**Arabidopsis thaliana EMB514 Protein EMBRYO DEFECTIVE 514**

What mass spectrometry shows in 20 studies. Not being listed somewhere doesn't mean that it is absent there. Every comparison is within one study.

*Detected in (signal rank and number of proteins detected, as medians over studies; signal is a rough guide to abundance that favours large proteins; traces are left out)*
- mature pollen  rank 770 of 3700 (1 study)
- whole plant  rank 1900 of 4900 (3 studies, 1100 to 2100)
- cultured cells  rank 1900 of 3500 (3 studies, 1400 to 2300)
- root  rank 2700 of 6200 (2 studies, 1800 to 3600)
- seedling  rank 2700 of 5000 (7 studies, 2000 to 3800)
- cell suspension culture  rank 2800 of 4800 (1 study)

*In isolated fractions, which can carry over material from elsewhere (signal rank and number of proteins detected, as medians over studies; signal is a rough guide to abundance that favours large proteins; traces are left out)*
- cell suspension culture, soluble fraction  rank 1300 of 6000 (1 study)

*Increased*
- phosphate vs phosphate-starved [Arabidopsis thaliana suspension cell cultures]: 2.1× (n=4)
- ciaf1-1 mutant vs wild type Col-0 [leaves of mature rosette of Arabidopsis thaliana]: 1.3× (n=2)
- imbibed (48 h) vs after-ripened seeds, monosomal fraction [seeds of Arabidopsis thaliana accession Col-0]: 8.1× (n=3)
- imbibed (48 h) vs after-ripened seeds, monosomal fraction [seeds of Arabidopsis thaliana accession Cvi-0]: 2.2× (n=3)

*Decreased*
- Cvi-0 vs Col-0, imbibed seeds, monosomal fraction [seeds of Arabidopsis thaliana accession Cvi-0 vs seeds of Arabidopsis thaliana accession Col-0]: 2.6× (n=3)
- carbon starvation vs control with carbon [Arabidopsis thaliana Col-0 plants]: 2.4× (n=4)
- carbon starvation vs control with carbon, in atg5 knockout [Arabidopsis thaliana plants]: 3.6× (n=4)
- nitrogen starvation vs control with nitrogen, in atg5 knockout [Arabidopsis thaliana plants]: 2.1× (n=4)
- carbon starvation vs control with carbon, in atg7 knockout [Arabidopsis thaliana plants]: 3.7× (n=4); this study has 2 more such comparisons